Title: CAR 15:2

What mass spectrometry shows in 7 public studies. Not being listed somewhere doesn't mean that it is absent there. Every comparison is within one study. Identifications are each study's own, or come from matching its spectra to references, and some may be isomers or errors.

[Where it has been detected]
- cerebral cortex (Mus musculus): 3 studies
- liver (Mus musculus): 2 studies
- basal ganglia (Mus musculus): 2 studies
- cerebellum (Mus musculus): 2 studies
- hippocampus (Mus musculus): 2 studies
- hypothalamus (Mus musculus): 2 studies
- medulla (Mus musculus): 2 studies
- midbrain (Mus musculus): 2 studies
- olfactory bulb (Mus musculus): 2 studies
- pons (Mus musculus): 2 studies
- thalamus (Mus musculus): 2 studies
- jejunum lumen (Homo sapiens): 1 study
- intestinal lumen (Homo sapiens): 1 study
- stool (Homo sapiens): 1 study